Mitochondrial ribosomal protein S14 (MRPS14), Sus scrofa

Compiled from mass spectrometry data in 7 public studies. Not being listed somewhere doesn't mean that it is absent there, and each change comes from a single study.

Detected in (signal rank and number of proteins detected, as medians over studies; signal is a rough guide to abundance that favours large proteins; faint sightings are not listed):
heart left ventricle; rank 1100 of 3500 (1 study)
anterior pituitary cells; rank 2900 of 6400 (1 study)
proximal colon; rank 2200 of 3500 (1 study)
longissimus dorsi muscle; rank 2700 of 5100 (1 study)
pancreatic ductal organoids; rank 4500 of 8300 (1 study)
pancreas; rank 4700 of 6900 (1 study)

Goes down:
240 days vs 60 days of age — backfat of Ningxiang barrow pigs — 1.3-fold (n=3)
360 days vs 60 days of age — backfat of Ningxiang barrow pigs — 1.4-fold (n=3)